## RPS6KA3 – Ribosomal protein S6 kinase, Equus caballus

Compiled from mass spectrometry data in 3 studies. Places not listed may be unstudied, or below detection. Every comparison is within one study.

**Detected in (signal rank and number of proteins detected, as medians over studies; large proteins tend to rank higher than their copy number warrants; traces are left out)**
  myofibroblasts — rank 800 of 3200 (1 study)
  common digital extensor tendon — rank 1900 of 3800 (1 study)
  deep digital flexor tendon — rank 1900 of 3900 (1 study)
  superficial digital flexor tendon — rank 2100 of 4600 (1 study)
  left atrium — rank 2200 of 4500 (1 study)
  right atrium — rank 2400 of 4800 (1 study)
  right ventricle — rank 2400 of 4600 (1 study)
  left ventricle — rank 2400 of 4500 (1 study)